SCO3913 – Uncharacterized protein in Streptomyces coelicolor

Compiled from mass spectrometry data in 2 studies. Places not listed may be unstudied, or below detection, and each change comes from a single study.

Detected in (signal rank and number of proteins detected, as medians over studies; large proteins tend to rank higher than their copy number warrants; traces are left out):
  cultured cells [#770 of 1800 (1 study)]

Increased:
  Streptomyces coelicolor colonies grown on SFM agar | strain 2H1I vs wild type | 2.6-fold (n=3)
  Streptomyces coelicolor colonies grown on SFM agar | strain 9H1A vs wild type | 3.1-fold (n=3)